## Nrgn Neurogranin, Rattus norvegicus

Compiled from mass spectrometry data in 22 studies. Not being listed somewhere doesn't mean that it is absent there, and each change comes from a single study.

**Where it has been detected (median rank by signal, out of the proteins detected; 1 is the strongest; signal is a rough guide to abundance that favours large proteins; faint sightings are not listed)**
- cerebral cortex: rank 250 of 3900 (1 study)
- hippocampus: rank 750 of 4400 (9 studies, middle half 410 to 1100)
- brain: rank 690 of 2800 (5 studies, 390 to 1900)
- neocortex: rank 1100 of 3300 (1 study)
- nucleus accumbens: rank 1600 of 5900 (2 studies)
- visual cortex: rank 1100 of 1900 (1 study)
- medial prefrontal cortex: rank 2300 of 4500 (1 study)
- frontal cortex: rank 2600 of 5800 (2 studies, 1900 to 3300)
- lateral septum: rank 2200 of 3800 (1 study)
- glomerulus: rank 4100 of 6200 (1 study)
- spinal cord: rank 4800 of 7100 (1 study)

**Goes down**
- right cerebral cortex of adult rats; MCAO with 14 days reperfusion vs sham: 2.2x (n=4)
- hippocampus of 8.5-month-old male rats; NHE6 knockout vs wild type: 1.3x (n=7)

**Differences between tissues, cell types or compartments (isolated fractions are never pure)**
- Rattus norvegicus; brain vs liver: quantified only in brain (n=3)